== Rattus norvegicus Tfe3 (Transcription factor binding to IGHM enhancer 3) ==

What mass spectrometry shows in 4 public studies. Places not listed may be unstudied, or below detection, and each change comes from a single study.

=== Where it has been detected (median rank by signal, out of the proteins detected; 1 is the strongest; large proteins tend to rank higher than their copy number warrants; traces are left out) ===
* NR8383 cells; rank 3800 of 6000 (1 study)
* bone marrow mesenchymal stromal cells; rank 4800 of 7300 (1 study)

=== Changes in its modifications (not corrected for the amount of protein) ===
* S552 phosphorylation (D3ZAW6): cyclosporine A (3 days) vs saline vehicle, in kidney of Wistar rats: 1.5× higher (n=4)
* S552 phosphorylation (D3ZAW6): cyclosporine A (3 weeks) vs saline vehicle, in kidney of Wistar rats: 1.5× higher (n=4)
* S558 phosphorylation (D3ZAW6): thapsigargin vs untreated, in differentiated rat L6 myotubes: 1.5× lower (n=4)